**Schizosaccharomyces pombe pzh1 – Serine/threonine-protein phosphatase PP-Z**

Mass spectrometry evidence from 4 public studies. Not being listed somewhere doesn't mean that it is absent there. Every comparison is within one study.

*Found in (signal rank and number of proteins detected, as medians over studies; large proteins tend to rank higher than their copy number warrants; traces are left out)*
cultured cells  no. 1500 of 3000 (2 studies, 1300 to 1700)

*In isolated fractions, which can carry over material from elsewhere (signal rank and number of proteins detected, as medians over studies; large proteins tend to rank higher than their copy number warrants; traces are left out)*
cultured cells, culture medium  no. 330 of 2800 (1 study)

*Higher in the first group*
phosphate-free medium for 4 h vs before starvation, in Schizosaccharomyces pombe whole-cell lysates: 1.3×
phosphate-free medium for 8 h vs before starvation, in Schizosaccharomyces pombe whole-cell lysates: 1.7×
phosphate-free medium for 12 h vs before starvation, in Schizosaccharomyces pombe whole-cell lysates: 1.5×